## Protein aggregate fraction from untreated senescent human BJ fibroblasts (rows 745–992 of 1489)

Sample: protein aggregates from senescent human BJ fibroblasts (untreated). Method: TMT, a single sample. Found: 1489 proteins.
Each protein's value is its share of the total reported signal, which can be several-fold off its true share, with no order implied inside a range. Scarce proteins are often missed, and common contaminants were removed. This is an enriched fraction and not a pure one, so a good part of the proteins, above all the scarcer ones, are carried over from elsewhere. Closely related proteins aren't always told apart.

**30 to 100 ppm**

| gene name | usual location |
| --- | --- |
| ABCD3 | peroxisome |
| ABCE1 | cytoplasm and mitochondrion |
| ACBD3 | Golgi and mitochondrion |
| ACO2 | mitochondrion |
| ADK | nucleus and cytoplasm |
| AHCY | cytoplasm and melanosome |
| AIMP1 | nucleus and cytoplasm |
| AK2 | mitochondrion |
| AK4 | mitochondrion |
| ALCAM | cell membrane and cell projection |
| APEX1 | nucleus and nucleolus |
| APRT | cytoplasm |
| ARFGAP1 | cytoplasm and Golgi |
| ARPC1A | cytoplasm and cytoskeleton |
| ARPC3 | cytoplasm and cytoskeleton |
| ARPC5 | cytoplasm and cytoskeleton |
| ASAH1 | lysosome and secreted |
| ATIC | cytoplasm and cytosol |
| ATOX1 |  |
| ATP5PB | mitochondrion |
| ATP5PD | mitochondrion |
| ATP6V1A | cytoplasm and cytosol |
| ATP6V1B2 | apical cell membrane and melanosome |
| BMP2K | nucleus |
| BTF3 | cytoplasm and nucleus |
| BTF3L4 |  |
| BUB3 | nucleus and chromosome |
| C1QBP | mitochondrion and nucleus |
| CAPRIN1 | cytoplasm and cytoplasmic ribonucleoprotein granule |
| CARHSP1 | cytoplasm and p-body |
| CARS1 | cytoplasm |
| CAT | peroxisome |
| CAVIN2 | cytoplasm and cytosol |
| CCDC47 | endoplasmic reticulum and rough endoplasmic reticulum membrane |
| CCT7 | cytoplasm |
| CDH2 | cell membrane and sarcolemma |
| CHID1 | secreted and lysosome |
| CIRBP | nucleus and nucleoplasm |
| CMBL | cytoplasm and cytosol |
| CNDP2 | cytoplasm |
| COPG1 | cytoplasm and Golgi |
| COX4I1 | mitochondrion |
| COX5B | mitochondrion |
| CRYAB | cytoplasm and nucleus |
| CS | mitochondrion |
| CSNK2A1 | nucleus |
| CSRP2 | nucleus |
| CTSZ | lysosome |
| CYB5B | mitochondrion |
| DAD1 | endoplasmic reticulum |
| DAP3 | mitochondrion |
| DARS1 | cytoplasm and cytosol |
| DBNL | cytoplasm and cytoskeleton |
| DCTN1 | cytoplasm and cytoskeleton |
| DCTN2 | cytoplasm and cytoskeleton |
| DDAH1 |  |
| DDB1 | cytoplasm and nucleus |
| DDX6 | cytoplasm and p-body |
| DGKA | cytoplasm and cytosol |
| DLD | mitochondrion and nucleus |
| DNAJA1 | membrane and cytoplasm |
| DNAJC3 | endoplasmic reticulum |
| DNAJC5 | cytoplasm and cytosol |
| DSP | cell junction and desmosome |
| DYNLRB1 | cytoplasm and cytoskeleton |
| EIF1AY | cytoplasm |
| EIF2AK2 | cytoplasm and nucleus |
| EIF2S2 | cytoplasm and cytosol |
| EMD | nucleus |
| EPN3 | cytoplasm and perinuclear region |
| ERLIN2 | endoplasmic reticulum |
| FAM120A | cytoplasm and cell membrane |
| FAM3C | secreted and cytoplasmic vesicle |
| FARP1 | cell membrane and synapse |
| FASN | cytoplasm and melanosome |
| FAT1 | cell membrane and nucleus |
| FERMT2 | cytoplasm and cell cortex |
| FUBP1 | nucleus |
| FXR1 | cytoplasm and cytoplasmic ribonucleoprotein granule |
| GABARAP | cytoplasmic vesicle and autophagosome membrane |
| GBA1 | lysosome |
| GLUD1 | mitochondrion and endoplasmic reticulum |
| GOLGA3 | cytoplasm and Golgi |
| GORASP2 | Golgi and endoplasmic reticulum |
| GPC1 | cell membrane and endosome |
| GRHPR |  |
| GSTM3 | cytoplasm |
| H1-5 | nucleus and chromosome |
| HDGF | nucleus and cytoplasm |
| HEBP1 | cytoplasm |
| HEXA | lysosome |
| HGS | cytoplasm and early endosome membrane |
| HIBADH | mitochondrion |
| HIP1 | cytoplasm and nucleus |
| HMGA1 | nucleus and chromosome |
| HNRNPUL1 | nucleus |
| HSD17B4 | peroxisome |
| HSPB6 | cytoplasm and nucleus |
| IGF2BP2 | nucleus and cytoplasm |
| IGF2R | Golgi and endosome membrane |
| IGFBP3 | secreted and nucleus |
| INF2 | cytoplasm and perinuclear region |
| ITGA2 | membrane |
| ITGA3 | cell membrane and cell projection |
| JUP | cell junction and adherens junction |
| KARS1 | cytoplasm and cytosol |
| KDELR1 | Golgi and cytoplasmic vesicle |
| KDELR2 | endoplasmic reticulum and Golgi |
| KHDRBS1 | nucleus and cytoplasm |
| KHSRP | nucleus and cytoplasm |
| KIF5B | cytoplasm and cytoskeleton |
| KPNA4 | cytoplasm and nucleus |
| LAMC1 | secreted and extracellular space |
| LAP3 | cytoplasm |
| LMF2 | endoplasmic reticulum |
| LRP1 | cell membrane and membrane |
| LRPPRC | mitochondrion and nucleus |
| LTA4H | cytoplasm |
| LUC7L2 | nucleus and nucleoplasm |
| M6PR | lysosome |
| MACF1 | cytoplasm and cytoskeleton |
| MAP2K3 |  |
| MAPK1 | cytoplasm and cytoskeleton |
| MAPK3 | cytoplasm and nucleus |
| MBOAT7 | endoplasmic reticulum |
| MCFD2 | endoplasmic reticulum and Golgi |
| MME | cell membrane |
| MPRIP | cytoplasm and cytoskeleton |
| MRPL24 | mitochondrion |
| MRPL37 | mitochondrion |
| MRPL39 | mitochondrion |
| MRPL44 | mitochondrion |
| MRPL47 | mitochondrion |
| MRPL49 | mitochondrion |
| MRPS27 | cytoplasm and mitochondrion |
| MRPS5 | mitochondrion |
| MT1E |  |
| MTDH | endoplasmic reticulum and nucleus |
| MXRA7 | membrane |
| MYO6 | Golgi and nucleus |
| NAPA | cell membrane |
| NCLN | endoplasmic reticulum |
| NMT1 | cytoplasm and cytosol |
| NRAS | cell membrane and Golgi |
| NRBP1 | cytoplasm and cell cortex |
| NUCB1 | Golgi and cytoplasm |
| OAT | mitochondrion |
| OLA1 | cytoplasm and nucleus |
| OXSR1 | cytoplasm |
| P3H3 | endoplasmic reticulum |
| PAK2 | cytoplasm and nucleus |
| PAPSS2 |  |
| PARVA | cell junction and focal adhesion |
| PDAP1 |  |
| PFKP | cytoplasm |
| PHB2 | mitochondrion and cytoplasm |
| PIP4K2B | endoplasmic reticulum and cell membrane |
| POFUT1 | endoplasmic reticulum |
| PPME1 |  |
| PPP1R12A | cytoplasm and cytoskeleton |
| PPP1R3D |  |
| PRAF2 | endosome membrane |
| PREP | cytoplasm |
| PRKAR2A | cytoplasm and cell membrane |
| PSG5 | secreted |
| PSMA1 | cytoplasm and nucleus |
| PSMA4 | cytoplasm and nucleus |
| PSMC1 | cytoplasm and nucleus |
| PSMC3 | cytoplasm and nucleus |
| PSMC4 | cytoplasm and nucleus |
| PSMC5 | cytoplasm and nucleus |
| PSMD1 |  |
| PSMD11 | nucleus and cytoplasm |
| PSMD4 |  |
| PTGR1 | cytoplasm |
| PTMA | nucleus |
| PUF60 | nucleus |
| PXN | cytoplasm and cytoskeleton |
| PYCR1 | mitochondrion |
| PYCR2 | cytoplasm and mitochondrion |
| RAB18 | endoplasmic reticulum and Golgi |
| RAB21 | endoplasmic reticulum and Golgi |
| RAB32 | mitochondrion and cytoplasmic vesicle |
| RARS1 | cytoplasm and cytosol |
| RBM39 | nucleus |
| RECK | cell membrane |
| REPS1 | membrane and clathrin-coated pit |
| REXO2 | mitochondrion and cytoplasm |
| RNPEP | secreted |
| RPL36 | cytoplasm and cytosol |
| RSU1 |  |
| S100A16 | nucleus and nucleolus |
| SCRN1 | cytoplasm |
| SDF4 | Golgi and cytoplasm |
| SEC11A | endoplasmic reticulum |
| SEC16A | endoplasmic reticulum and Golgi |
| SEC23IP | cytoplasmic vesicle and copii-coated vesicle membrane |
| SEC61B | endoplasmic reticulum |
| SELENOM | cytoplasm and perinuclear region |
| SERPINB6 | cytoplasm |
| SERPINE2 | secreted and extracellular space |
| SFPQ | nucleus and cytoplasm |
| SH3GL1 | cytoplasm and early endosome membrane |
| SNRPA | nucleus |
| SNRPB | cytoplasm and cytosol |
| SNRPD3 | cytoplasm and cytosol |
| SNRPE | cytoplasm and cytosol |
| SNX3 | early endosome and cytoplasmic vesicle |
| SNX6 | early endosome and early endosome membrane |
| SPCS2 | endoplasmic reticulum |
| SPTBN1 | cytoplasm and cytoskeleton |
| SQSTM1 | cytoplasmic vesicle and autophagosome |
| SRPRB | endoplasmic reticulum |
| SRSF11 | nucleus |
| SRSF3 | nucleus and cytoplasm |
| SSBP1 | mitochondrion |
| STAU1 | cytoplasm and rough endoplasmic reticulum |
| STMN1 | cytoplasm and cytoskeleton |
| STX12 | endosome membrane and Golgi |
| TARDBP | nucleus and cytoplasm |
| TAX1BP3 | cytoplasm and nucleus |
| TBCA | cytoplasm and cytoskeleton |
| TCOF1 | nucleus and nucleolus |
| TCP1 | cytoplasm and cytosol |
| TES | cytoplasm and cell junction |
| TFG | endoplasmic reticulum |
| TFRC | cell membrane and melanosome |
| TIMM44 | mitochondrion |
| TMEM109 | nucleus and endoplasmic reticulum |
| TMEM165 | Golgi |
| TMEM43 | endoplasmic reticulum and nucleus |
| TMX3 | endoplasmic reticulum |
| TOMM70 | mitochondrion |
| TPBG | cell membrane |
| TRAM1 | endoplasmic reticulum |
| TSPO | mitochondrion |
| TWF2 | cytoplasm and cytoskeleton |
| U2AF1 | nucleus |
| UACA | nucleus and cytoplasm |
| UBAP2L | nucleus and chromosome |
| UBE2M |  |
| UFM1 | nucleus and cytoplasm |
| UGDH |  |
| USP5 | cytoplasm and stress granule |
| VASP | cytoplasm and cytoskeleton |
| VKORC1 | endoplasmic reticulum |
| VPS35 | cytoplasm and membrane |
| ZMPSTE24 | endoplasmic reticulum and nucleus |